# Lipids of the hippocampus in aged C57BL/6N mice (reversed-phase negative mode)

Hippocampi were dissected from perfused 92-week-old male and female wild-type C57BL/6N mice, and lipids were measured by reversed-phase chromatography with negative-mode mass spectrometry. This mode favours free fatty acids and acidic or ethanolamine phospholipids.

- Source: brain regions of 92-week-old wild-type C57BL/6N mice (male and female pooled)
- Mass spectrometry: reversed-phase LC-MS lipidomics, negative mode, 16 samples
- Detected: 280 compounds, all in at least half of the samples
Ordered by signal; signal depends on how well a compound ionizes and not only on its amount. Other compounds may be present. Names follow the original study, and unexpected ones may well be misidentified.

- FA 18:0
- Arachidonic acid
- PE 18:0_22:6
- PE 18:0_20:4
- PE O-40:7
- Cer 36:1;O2
- PI 18:0_20:4
- PS 18:0_22:6
- Docosahexaenoic acid
- PE O-36:3 or PE P-36:2
- GlcCer 18:1;O2/24:1
- PE O-41:2 or PE P-41:1
- PC 34:1
- PE 18:0_18:1
- PE P-36:1 or PE O-36:2
- PE O-38:6 or PE P-38:5
- PE P-38:4 or PE O-38:5
- PE O-40:8 or PE P-40:7
- PS 18:0_18:1
- PE O-38:3 or PE P-38:2
- PE P-34:1 or PE O-34:2
- PE O-40:6 or PE P-40:5
- PI 16:0_18:1
- PE 18:1_20:4
- PI 16:0_20:4
- PE 16:0_18:1
- PE 18:0_22:4
- PI 18:1_20:4
- PE O-38:5 or PE P-38:4
- PE 18:1_18:1
- PE O-38:2 or PE P-38:1
- PC 36:4
- PC 38:6
- PE 18:1_22:6
- FA 22:4
- PC 38:4
- Cer 42:2;O2
- PS 18:0_20:4
- GlcCer 18:1;O2/22:0
- FA 20:1
- PS 18:1_18:1
- PE O-36:5 or PE P-36:4
- Linoleic acid
- Margaric acid
- PG 16:0_18:1
- Cer 38:1;O2
- Arachidic acid
- PC 36:2
- GlcCer 41:1;O2
- PE 22:4_22:6
- SM 42:2;O2
- PG 22:6_22:6
- LPE 20:4
- PS 16:0_18:1
- PI 18:0_22:4
- Dihomo-gamma-linolenic acid
- PI 16:0_20:1
- Palmitoleic acid
- PE O-34:1 or PE P-34:0
- PC 34:2
- Cer 34:1;O2
- PE O-39:7 or PE P-39:6
- PE 16:0_22:4
- FA 24:0
- PI 18:0_22:6
- PI 16:0_22:6
- LPE 22:4
- PE O-16:0_20:4
- PE O-16:0_18:1
- PS 16:0_22:5
- PE O-18:0_20:4
- OxPS 18:0_20:5+3O
- PE 18:0_20:1
- GlcCer 38:1;O2
- Pentadecylic acid
- PE P-40:5 or PE O-40:6
- PE O-16:0_22:4
- Cer 40:1;O2
- PE O-40:3 or PE P-40:2
- PE 18:1_20:2 or PE 20:1_18:2
- Lauric acid
- Behenic acid
- PE O-18:0_22:4
- PS 22:6_22:6
- Erucic acid
- PE P-38:3 or PE O-38:4
- PE 20:0_20:4
- Nervonic acid
- PE 18:1_20:1
- PS 18:0_20:3
- PG 16:0_16:0
- Cholesterol sulfate
- PE O-42:7 or PE P-42:6
- PE O-18:0_18:1
- PE O-40:7 or PE P-40:6
- SM 38:1;O2
- PE O-42:6 or PE P-42:5
- PE 18:0_22:5
- PE O-34:3 or PE P-34:2
- PE O-36:2 or PE P-36:1
- PE O-42:5 or PE P-42:4
- PC O-34:1
- LPI 18:0
- PG 18:0_20:4
- SM 36:2;O2
- PE O-32:1 or PE P-32:0
- PE 20:1_20:4
- FA 20:3
- PG 16:0_20:4
- GlcCer 34:2;O2
- PE P-40:4 or PE O-40:5
- FA 20:2
- FA 23:0
- PS 18:0_22:5
- PE 16:0_16:0
- PE O-38:4 or PE P-38:3
- PE O-40:2 or PE P-40:1
- PE O-18:0_20:1
- FA 22:5
- PC O-34:2
- FA 9:0
- FA 17:1
- PS 40:7
- PE O-40:9 or PE P-40:8
- PE O-35:2 or PE P-35:1
- PE O-39:5 or PE P-39:4
- Cerotic acid
- PI 16:0_16:0
- FA 24:4
- PS 18:0_20:1	seen in 15 of 16
- FA 19:0
- PE 17:0_22:6
- PE 18:2_20:4
- PE O-40:5 or PE P-40:4
- OxPE 18:1_20:3+1O
- PE O-38:7 or PE P-38:6
- PE 34:2
- PC 40:4
- PI 18:1_22:6
- PC 38:2
- PE O-37:5 or PE P-37:4
- PE O-42:8 or PE P-42:7
- PI 17:0_20:4
- PG 18:1_18:1
- EPA
- PE O-37:3 or PE P-37:2
- PE O-40:4 or PE P-40:3
- PS 18:1_20:1
- PG 20:4_22:6
- PS 22:4_22:6
- GM3 36:1;O2
- PI 16:0_18:2
- FA 21:0
- PE O-32:2 or PE P-32:1
- PS 18:1_22:1
- PE 16:0_16:1
- PS 17:0_18:1
- PG 18:0_18:1
- PI 18:0_18:2
- PE O-42:3 or PE P-42:2
- FA 25:0
- PE O-37:2 or PE P-37:1
- PE 20:4_22:4
- PS 16:0_20:4
- PS 17:1_18:1
- FA 19:1
- PE O-18:0_16:0
- LPI 20:4
- PI 16:0_20:3
- FA 22:3
- PC 38:3
- PI 18:2_20:4
- PE O-36:1 or PE P-36:0
- Cer 40:2;O2
- Capric acid
- PE 18:0_20:2
- PE 20:0_22:6
- PE P-39:1 or PE O-39:2
- SM 40:1;O2	seen in 14 of 16
- PG 18:1_20:4
- FA 26:1
- FA 24:6
- PS 22:0_18:1
- PS 20:4_22:6
- FA 15:0
- PI 20:1_20:4
- Cer 34:2;O2
- SM 36:0;O2
- PE 18:1_22:1
- PE 18:0_22:1
- PI 20:4_20:4
- PS O-19:0_18:1
- LPS 22:6
- LPI 16:0
- Montanic acid
- PG 16:0_22:6
- LPG 18:1
- PS 22:5_22:6
- LPC 18:0
- PE 18:1_18:3
- PE 19:0_20:4
- PE O-35:3 or PE P-35:2
- PE O-38:1 or PE P-38:0
- PE O-22:2_22:4 or PE P-22:1_22:4
- PI O-18:1_20:4 or PI P-18:0_20:4
- LPE 22:5	seen in 14 of 16
- PS 15:1_18:1
- PS 18:1_24:1
- FA 13:0
- PG 20:4_20:4
- PS O-18:1_22:6 or PS P-18:0_22:6
- PS 20:4_20:4
- PI 16:0_20:5
- PI 20:3_20:4
- PI 18:0_20:1
- PE O-17:0_22:6
- LPG 22:6
- PS 20:1_22:6
- PI O-16:0_20:4
- FA 18:2
- LPS 18:0
- PE O-42:4 or PE P-42:3
- FA 38:6
- PC O-36:3
- PA 16:0_18:1
- PE O-36:4 or PE P-36:3
- PG 18:0_22:6
- PI 20:4_22:6
- PE 18:1_24:1
- PE 17:1_18:1
- PI 19:0_20:4
- PE 34:3	seen in 15 of 16
- FA 22:2
- PE O-37:7 or PE P-37:6	seen in 15 of 16
- PC O-36:4
- PI O-18:0_20:4
- Physeteric acid
- PG 18:1_22:6
- PI O-18:2_20:4 or PI P-18:1_20:4
- PE O-36:6 or PE P-36:5
- FA 24:5
- Linolenic acid
- PG 18:1_18:2
- FA 36:4
- PE 24:0_18:1
- PG 17:0_18:1	seen in 14 of 16
- FA 21:1
- FA 11:0
- PE 36:0
- PE O-33:2 or PE P-33:1
- SM 42:3;O2
- PG 16:1_18:1
- FA 15:1	seen in 13 of 16
- FA 24:2
- Cer 34:0;O2
- PE 14:0_22:6
- PE 18:1_19:1
- LPS 18:1	seen in 15 of 16
- PE O-42:2 or PE P-42:1	seen in 14 of 16
- PS 41:6	seen in 13 of 16
- PE 23:0_18:1	seen in 15 of 16
- PE O-18:0_22:1	seen in 14 of 16
- PI 16:0_16:1	seen in 14 of 16
- Cer 42:1;O2
- PG 22:5_22:6
- PI O-16:0_22:6
- PC O-36:5	seen in 14 of 16
- PG 22:4_22:6	seen in 15 of 16
- FA 16:3	seen in 15 of 16
- PG 16:0_17:0	seen in 12 of 16
- FA 16:2	seen in 14 of 16
- Cer 32:1;O2	seen in 13 of 16
- PE 20:1_20:2 or PE 18:1_22:2
- FAHFA 16:0/2:0	seen in 13 of 16
- FA 16:4	seen in 10 of 16
- PE O-38:8 or PE P-38:7	seen in 13 of 16
- PE O-18:0_20:0	seen in 14 of 16
- Cer 40:0;O2	seen in 11 of 16
- Cer 33:1;O2	seen in 9 of 16
- FAHFA 18:0/2:0

Free stearic acid gives by far the strongest signal, ahead of arachidonic acid, PE 18:0_22:6 and PE 18:0_20:4. Free fatty acids are released by phospholipases within minutes after death, so their levels partly reflect tissue handling. Ether-linked PE species and PS 18:0_22:6 are also prominent, as is usual for brain membranes.